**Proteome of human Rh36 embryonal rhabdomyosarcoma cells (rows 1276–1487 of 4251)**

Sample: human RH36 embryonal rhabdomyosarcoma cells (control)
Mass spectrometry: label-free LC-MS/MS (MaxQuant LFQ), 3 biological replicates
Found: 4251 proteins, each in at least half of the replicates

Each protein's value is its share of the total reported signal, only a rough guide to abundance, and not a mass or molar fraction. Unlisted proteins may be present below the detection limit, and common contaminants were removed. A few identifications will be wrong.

| Rank | Gene name | Description | Share (ppm) | Found in |
| --- | --- | --- | --- | --- |
| 1276 | NUP188 | Nucleoporin NUP188 | 110 | 3/3 |
| 1277 | PPHLN1 | Periphilin-1 | 110 | 3/3 |
| 1278 | BCAS2 | Pre-mRNA-splicing factor SPF27 | 110 | 3/3 |
| 1279 | TMEM214 | Transmembrane protein 214 | 110 | 3/3 |
| 1280 | NDUFAF2 | NADH dehydrogenase [ubiquinone] 1 alpha subcomplex assembly factor 2 | 110 | 3/3 |
| 1281 | EIF3F | Eukaryotic translation initiation factor 3 subunit F | 110 | 3/3 |
| 1282 | HMGCL | Hydroxymethylglutaryl-CoA lyase, mitochondrial | 110 | 3/3 |
| 1283 | KPNA6 | Importin subunit alpha-7 | 110 | 3/3 |
| 1284 | AP2M1 | AP-2 complex subunit mu | 110 | 3/3 |
| 1285 | DDX6 | Probable ATP-dependent RNA helicase DDX6 | 110 | 3/3 |
| 1286 | MPST | 3-mercaptopyruvate sulfurtransferase | 110 | 3/3 |
| 1287 | SYMPK | Symplekin | 110 | 3/3 |
| 1288 | CPSF7 | Cleavage and polyadenylation specificity factor subunit 7 | 110 | 3/3 |
| 1289 | EML4 | Echinoderm microtubule-associated protein-like 4 | 110 | 3/3 |
| 1290 | BMS1 | Ribosome biogenesis protein BMS1 homolog | 110 | 3/3 |
| 1291 | CSTF3 | Cleavage stimulation factor subunit 3 | 110 | 3/3 |
| 1292 | PTK7 | Inactive tyrosine-protein kinase 7 | 100 | 3/3 |
| 1293 | RPL29 | Large ribosomal subunit protein eL29 | 100 | 3/3 |
| 1294 | ATP5MK | ATP synthase F(0) complex subunit k, mitochondrial | 100 | 3/3 |
| 1295 | PGRMC2 | Membrane-associated progesterone receptor component 2 | 100 | 3/3 |
| 1296 | M6PR | Cation-dependent mannose-6-phosphate receptor | 100 | 3/3 |
| 1297 | PSMB4 | Proteasome subunit beta type-4 | 100 | 3/3 |
| 1298 | CPNE1 | Copine-1 | 100 | 3/3 |
| 1299 | DCTN1 | Dynactin subunit 1 | 100 | 3/3 |
| 1300 | DPM3 | Dolichol-phosphate mannosyltransferase subunit 3 | 100 | 3/3 |
| 1301 | DOCK7 | Dedicator of cytokinesis protein 7 | 100 | 3/3 |
| 1302 | NT5DC2 | 5'-nucleotidase domain-containing protein 2 | 100 | 3/3 |
| 1303 | UBTF | Nucleolar transcription factor 1 | 100 | 3/3 |
| 1304 | ABCB7 | Iron-sulfur clusters transporter ABCB7, mitochondrial | 100 | 3/3 |
| 1305 | FIS1 | Mitochondrial fission 1 protein | 100 | 3/3 |
| 1306 | KRR1 | KRR1 small subunit processome component homolog | 100 | 3/3 |
| 1307 | LUC7L3 | Luc7-like protein 3 | 100 | 3/3 |
| 1308 | PRDX4 | Peroxiredoxin-4 | 100 | 3/3 |
| 1309 | NSDHL | Sterol-4-alpha-carboxylate 3-dehydrogenase, decarboxylating | 100 | 3/3 |
| 1310 | LAS1L | Ribosomal biogenesis protein LAS1L | 100 | 3/3 |
| 1311 | UBAP2L | Ubiquitin-associated protein 2-like | 100 | 3/3 |
| 1312 | PEF1 | Peflin | 100 | 3/3 |
| 1313 | SKP1 | S-phase kinase-associated protein 1 | 100 | 3/3 |
| 1314 | SYNE3 | Nesprin-3 | 100 | 3/3 |
| 1315 | IGF2BP2 | Insulin-like growth factor 2 mRNA-binding protein 2 | 100 | 3/3 |
| 1316 | CAPNS1 | Calpain small subunit 1 | 100 | 3/3 |
| 1317 | TM9SF2 | Transmembrane 9 superfamily member 2 | 100 | 3/3 |
| 1318 | MICOS13 | MICOS complex subunit MIC13 | 100 | 3/3 |
| 1319 | RPF2 | Ribosome production factor 2 homolog | 100 | 3/3 |
| 1320 | MRPL46 | Large ribosomal subunit protein mL46 | 100 | 3/3 |
| 1321 | PFKP | ATP-dependent 6-phosphofructokinase, platelet type | 100 | 3/3 |
| 1322 | PSMD5 | 26S proteasome non-ATPase regulatory subunit 5 | 100 | 3/3 |
| 1323 | MRPS34 | Small ribosomal subunit protein mS34 | 100 | 3/3 |
| 1324 | SPG7 | Mitochondrial inner membrane m-AAA protease component paraplegin | 100 | 3/3 |
| 1325 | SYNE1 | Nesprin-1 | 100 | 3/3 |
| 1326 | ALDH3A2 | Aldehyde dehydrogenase family 3 member A2 | 100 | 3/3 |
| 1327 | MRPS2 | Small ribosomal subunit protein uS2m | 100 | 3/3 |
| 1328 | HSP90AB2P | Putative heat shock protein HSP 90-beta 2 | 100 | 3/3 |
| 1329 | WDR36 | WD repeat-containing protein 36 | 100 | 3/3 |
| 1330 | HDHD5 | Haloacid dehalogenase-like hydrolase domain-containing 5 | 100 | 3/3 |
| 1331 | DTYMK | Thymidylate kinase | 100 | 3/3 |
| 1332 | COQ6 | Ubiquinone biosynthesis monooxygenase COQ6, mitochondrial | 100 | 3/3 |
| 1333 | ALDH6A1 | Methylmalonate-semialdehyde/malonate-semialdehyde dehydrogenase [acylating], mitochondrial | 100 | 3/3 |
| 1334 | ATAD1 | Outer mitochondrial transmembrane helix translocase | 100 | 3/3 |
| 1335 | MRPS35 | Small ribosomal subunit protein mS35 | 99 | 3/3 |
| 1336 | NEDD4 | E3 ubiquitin-protein ligase NEDD4 | 99 | 2/3 |
| 1337 | OSTC | Oligosaccharyltransferase complex subunit OSTC | 99 | 3/3 |
| 1338 | DNAJA1 | DnaJ homolog subfamily A member 1 | 99 | 3/3 |
| 1339 | AHCTF1 | Protein ELYS | 99 | 3/3 |
| 1340 | NIPSNAP2 | Protein NipSnap homolog 2 | 99 | 3/3 |
| 1341 | SUPV3L1 | ATP-dependent RNA helicase SUPV3L1, mitochondrial | 99 | 3/3 |
| 1342 | ERAP1 | Endoplasmic reticulum aminopeptidase 1 | 98 | 3/3 |
| 1343 | PIGK | GPI-anchor transamidase | 98 | 3/3 |
| 1344 | NPM3 | Nucleoplasmin-3 | 98 | 3/3 |
| 1345 | MRPS6 | Small ribosomal subunit protein bS6m | 98 | 3/3 |
| 1346 | SLC12A2 | Solute carrier family 12 member 2 | 98 | 3/3 |
| 1347 | MAT2A | S-adenosylmethionine synthase isoform type-2 | 97 | 3/3 |
| 1348 | CCDC124 | Coiled-coil domain-containing protein 124 | 97 | 3/3 |
| 1349 | PFAS | Phosphoribosylformylglycinamidine synthase | 97 | 3/3 |
| 1350 | NDUFS8 | NADH dehydrogenase [ubiquinone] iron-sulfur protein 8, mitochondrial | 97 | 3/3 |
| 1351 | NPC2 | NPC intracellular cholesterol transporter 2 | 97 | 3/3 |
| 1352 | MRPS25 | Small ribosomal subunit protein mS25 | 96 | 3/3 |
| 1353 | FKBP7 | Peptidyl-prolyl cis-trans isomerase FKBP7 | 96 | 3/3 |
| 1354 | NUP62 | Nuclear pore glycoprotein p62 | 96 | 3/3 |
| 1355 | HSPH1 | Heat shock protein 105 kDa | 96 | 3/3 |
| 1356 | KPNA4 | Importin subunit alpha-3 | 95 | 3/3 |
| 1357 | RER1 | Protein RER1 | 95 | 3/3 |
| 1358 | HEXB | Beta-hexosaminidase subunit beta | 95 | 3/3 |
| 1359 | NUP37 | Nucleoporin Nup37 | 95 | 3/3 |
| 1360 | XPO7 | Exportin-7 | 95 | 3/3 |
| 1361 | CISD2 | CDGSH iron-sulfur domain-containing protein 2 | 95 | 3/3 |
| 1362 | RAB35 | Ras-related protein Rab-35 | 94 | 3/3 |
| 1363 | NOP14 | Nucleolar protein 14 | 94 | 3/3 |
| 1364 | CSTF2T | Cleavage stimulation factor subunit 2 tau variant | 94 | 3/3 |
| 1365 | SLC16A1 | Monocarboxylate transporter 1 | 94 | 3/3 |
| 1366 | GPX7 | Glutathione peroxidase 7 | 94 | 3/3 |
| 1367 | SIN3A | Paired amphipathic helix protein Sin3a | 94 | 3/3 |
| 1368 | ITGA7 | Integrin alpha-7 | 94 | 3/3 |
| 1369 | WDR3 | WD repeat-containing protein 3 | 94 | 3/3 |
| 1370 | HDGFL2 | Hepatoma-derived growth factor-related protein 2 | 94 | 3/3 |
| 1371 | YWHAH | 14-3-3 protein eta | 93 | 3/3 |
| 1372 | NDUFA9 | NADH dehydrogenase [ubiquinone] 1 alpha subcomplex subunit 9, mitochondrial | 93 | 3/3 |
| 1373 | PRPF3 | U4/U6 small nuclear ribonucleoprotein Prp3 | 93 | 3/3 |
| 1374 | LAMP2 | Lysosome-associated membrane glycoprotein 2 | 93 | 3/3 |
| 1375 | USP5 | Ubiquitin carboxyl-terminal hydrolase 5 | 93 | 3/3 |
| 1376 | FNDC3B | Fibronectin type III domain-containing protein 3B | 93 | 3/3 |
| 1377 | TBL3 | Transducin beta-like protein 3 | 93 | 3/3 |
| 1378 | TIA1 | Cytotoxic granule associated RNA binding protein TIA1 | 93 | 3/3 |
| 1379 | CSTF1 | Cleavage stimulation factor subunit 1 | 93 | 3/3 |
| 1380 | L2HGDH | L-2-hydroxyglutarate dehydrogenase, mitochondrial | 93 | 3/3 |
| 1381 | MFF | Mitochondrial fission factor | 93 | 3/3 |
| 1382 | RIF1 | Telomere-associated protein RIF1 | 93 | 3/3 |
| 1383 | ACOT1/ACOT2 | Acyl-coenzyme A thioesterase 1 | 93 | 3/3 |
| 1384 | SUPT6H | Transcription elongation factor SPT6 | 93 | 3/3 |
| 1385 | UBE2G2 | Ubiquitin-conjugating enzyme E2 G2 | 93 | 3/3 |
| 1386 | MRPL28 | Large ribosomal subunit protein bL28m | 92 | 3/3 |
| 1387 | WDR33 | pre-mRNA 3' end processing protein WDR33 | 92 | 3/3 |
| 1388 | MRPL21 | Large ribosomal subunit protein bL21m | 92 | 3/3 |
| 1389 | PRCP | Lysosomal Pro-X carboxypeptidase | 92 | 3/3 |
| 1390 | RPL7L1 | Ribosomal protein uL30-like | 92 | 3/3 |
| 1391 | APP | Amyloid-beta precursor protein | 92 | 3/3 |
| 1392 | MT-ATP8 | ATP synthase F(0) complex subunit 8 | 92 | 3/3 |
| 1393 | FEN1 | Flap endonuclease 1 | 92 | 3/3 |
| 1394 | RSF1 | Remodeling and spacing factor 1 | 92 | 3/3 |
| 1395 | CSNK2B | Casein kinase II subunit beta | 91 | 3/3 |
| 1396 | ERGIC1 | Endoplasmic reticulum-Golgi intermediate compartment protein 1 | 91 | 3/3 |
| 1397 | SEC61B | Protein transport protein Sec61 subunit beta | 91 | 3/3 |
| 1398 | ASNS | Asparagine synthetase [glutamine-hydrolyzing] | 91 | 3/3 |
| 1399 | MRPL9 | Large ribosomal subunit protein bL9m | 91 | 3/3 |
| 1400 | CYFIP1 | Cytoplasmic FMR1-interacting protein 1 | 91 | 3/3 |
| 1401 | DDRGK1 | DDRGK domain-containing protein 1 | 91 | 3/3 |
| 1402 | WDR12 | Ribosome biogenesis protein WDR12 | 91 | 3/3 |
| 1403 | EIF3E | Eukaryotic translation initiation factor 3 subunit E | 90 | 3/3 |
| 1404 | BIN1 | Myc box-dependent-interacting protein 1 | 90 | 3/3 |
| 1405 | NDUFA2 | NADH dehydrogenase [ubiquinone] 1 alpha subcomplex subunit 2 | 90 | 3/3 |
| 1406 | SARS1 | Serine--tRNA ligase, cytoplasmic | 90 | 3/3 |
| 1407 | GLB1 | Beta-galactosidase | 90 | 3/3 |
| 1408 | TMCO1 | Calcium load-activated calcium channel | 90 | 3/3 |
| 1409 | EIF1AX | Eukaryotic translation initiation factor 1A, X-chromosomal | 89 | 3/3 |
| 1410 | HAT1 | Histone acetyltransferase type B catalytic subunit | 89 | 3/3 |
| 1411 | SLC25A4 | ADP/ATP translocase 1 | 89 | 3/3 |
| 1412 | LMAN2L | VIP36-like protein | 89 | 3/3 |
| 1413 | ELOC | Elongin-C | 89 | 3/3 |
| 1414 | NUP54 | Nucleoporin p54 | 89 | 3/3 |
| 1415 | RAD21 | Double-strand-break repair protein rad21 homolog | 89 | 3/3 |
| 1416 | EBP | 3-beta-hydroxysteroid-Delta(8),Delta(7)-isomerase | 88 | 3/3 |
| 1417 | RBM17 | Splicing factor 45 | 88 | 3/3 |
| 1418 | NOL11 | Nucleolar protein 11 | 88 | 3/3 |
| 1419 | YARS2 | Tyrosine--tRNA ligase, mitochondrial | 88 | 3/3 |
| 1420 | UQCR10 | Cytochrome b-c1 complex subunit 9 | 88 | 3/3 |
| 1421 | ZC3H15 | Zinc finger CCCH domain-containing protein 15 | 88 | 3/3 |
| 1422 | ZNF638 | Zinc finger protein 638 | 88 | 3/3 |
| 1423 | ABAT | 4-aminobutyrate aminotransferase, mitochondrial | 88 | 3/3 |
| 1424 | DRG1 | Developmentally-regulated GTP-binding protein 1 | 87 | 3/3 |
| 1425 | UFL1 | E3 UFM1-protein ligase 1 | 87 | 3/3 |
| 1426 | TMT1B | Thiol S-methyltransferase TMT1B | 87 | 3/3 |
| 1427 | HMGB3 | High mobility group protein B3 | 87 | 3/3 |
| 1428 | ATP2A1 | Sarcoplasmic/endoplasmic reticulum calcium ATPase 1 | 87 | 3/3 |
| 1429 | SARM1 | NAD(+) hydrolase SARM1 | 87 | 3/3 |
| 1430 | PDS5A | Sister chromatid cohesion protein PDS5 homolog A | 87 | 3/3 |
| 1431 | DDX50 | ATP-dependent RNA helicase DDX50 | 87 | 3/3 |
| 1432 | HUWE1 | E3 ubiquitin-protein ligase HUWE1 | 86 | 3/3 |
| 1433 | MRPL49 | Large ribosomal subunit protein mL49 | 86 | 3/3 |
| 1434 | NQO1 | NAD(P)H dehydrogenase [quinone] 1 | 86 | 3/3 |
| 1435 | PPP1CA | Serine/threonine-protein phosphatase PP1-alpha catalytic subunit | 86 | 3/3 |
| 1436 | BUD31 | Protein BUD31 homolog | 86 | 3/3 |
| 1437 | PEBP1 | Phosphatidylethanolamine-binding protein 1 | 86 | 3/3 |
| 1438 | TARS2 | Threonine--tRNA ligase, mitochondrial | 86 | 3/3 |
| 1439 | PFKM | ATP-dependent 6-phosphofructokinase, muscle type | 86 | 3/3 |
| 1440 | ATP1B1 | Sodium/potassium-transporting ATPase subunit beta-1 | 86 | 3/3 |
| 1441 | GET3 | ATPase GET3 | 86 | 3/3 |
| 1442 | CYP20A1 | Cytochrome P450 20A1 | 86 | 3/3 |
| 1443 | SEC62 | Translocation protein SEC62 | 86 | 3/3 |
| 1444 | CRNKL1 | Crooked neck-like protein 1 | 86 | 3/3 |
| 1445 | TRMT112 | Multifunctional methyltransferase subunit TRM112-like protein | 86 | 3/3 |
| 1446 | RAB34 | Ras-related protein Rab-34 | 86 | 3/3 |
| 1447 | BOP1 | Ribosome biogenesis protein BOP1 | 85 | 3/3 |
| 1448 | UTP15 | U3 small nucleolar RNA-associated protein 15 homolog | 85 | 3/3 |
| 1449 | UBE2N/UBE2NL | Ubiquitin-conjugating enzyme E2 N | 85 | 3/3 |
| 1450 | THY1 | Thy-1 membrane glycoprotein | 85 | 3/3 |
| 1451 | NCAPD2 | Condensin complex subunit 1 | 85 | 3/3 |
| 1452 | ELOB | Elongin-B | 85 | 3/3 |
| 1453 | BCAP29 | B-cell receptor-associated protein 29 | 85 | 3/3 |
| 1454 | ADPGK | ADP-dependent glucokinase | 85 | 3/3 |
| 1455 | SMARCB1 | SWI/SNF-related matrix-associated actin-dependent regulator of chromatin subfamily B member 1 | 84 | 3/3 |
| 1456 | SLTM | SAFB-like transcription modulator | 84 | 3/3 |
| 1457 | DNM1L | Dynamin-1-like protein | 84 | 3/3 |
| 1458 | NCBP2 | Nuclear cap-binding protein subunit 2 | 84 | 3/3 |
| 1459 | NUP50 | Nuclear pore complex protein Nup50 | 84 | 3/3 |
| 1460 | EDF1 | Endothelial differentiation-related factor 1 | 84 | 3/3 |
| 1461 | MRPL43 | Large ribosomal subunit protein mL43 | 84 | 3/3 |
| 1462 | PDIA5 | Protein disulfide-isomerase A5 | 84 | 3/3 |
| 1463 | OGT | UDP-N-acetylglucosamine--peptide N-acetylglucosaminyltransferase 110 kDa subunit | 83 | 3/3 |
| 1464 | TBCA | Tubulin-specific chaperone A | 83 | 3/3 |
| 1465 | RBFOX2 | RNA binding protein fox-1 homolog 2 | 83 | 3/3 |
| 1466 | ACOX3 | Peroxisomal acyl-coenzyme A oxidase 3 | 83 | 3/3 |
| 1467 | BCCIP | BRCA2 and CDKN1A-interacting protein | 83 | 3/3 |
| 1468 | SMC5 | Structural maintenance of chromosomes protein 5 | 83 | 3/3 |
| 1469 | DHRS4 | Dehydrogenase/reductase SDR family member 4 | 83 | 3/3 |
| 1470 | STAT1 | Signal transducer and activator of transcription 1-alpha/beta | 83 | 3/3 |
| 1471 | SEC31A | Protein transport protein Sec31A | 83 | 3/3 |
| 1472 | NDUFAF4 | NADH dehydrogenase [ubiquinone] 1 alpha subcomplex assembly factor 4 | 83 | 3/3 |
| 1473 | CPSF3 | Cleavage and polyadenylation specificity factor subunit 3 | 83 | 3/3 |
| 1474 | NANS | N-acetylneuraminate-9-phosphate synthase | 82 | 3/3 |
| 1475 | ARL8B | ADP-ribosylation factor-like protein 8B | 82 | 3/3 |
| 1476 | URB1 | Nucleolar pre-ribosomal-associated protein 1 | 82 | 3/3 |
| 1477 | STIM1 | Stromal interaction molecule 1 | 82 | 3/3 |
| 1478 | CLIC4 | Chloride intracellular channel protein 4 | 82 | 3/3 |
| 1479 | TMEM97 | Sigma intracellular receptor 2 | 82 | 3/3 |
| 1480 | GALNT7 | N-acetylgalactosaminyltransferase 7 | 82 | 3/3 |
| 1481 | SDF2 | Stromal cell-derived factor 2 | 82 | 3/3 |
| 1482 | DSTN | Destrin | 82 | 3/3 |
| 1483 | ECE1 | Endothelin-converting enzyme 1 | 82 | 3/3 |
| 1484 | CTSA | Lysosomal protective protein | 82 | 3/3 |
| 1485 | PEX11B | Peroxisomal membrane protein 11B | 82 | 3/3 |
| 1486 | NIFK | MKI67 FHA domain-interacting nucleolar phosphoprotein | 82 | 3/3 |
| 1487 | GSPT1 | Eukaryotic peptide chain release factor GTP-binding subunit ERF3A | 82 | 3/3 |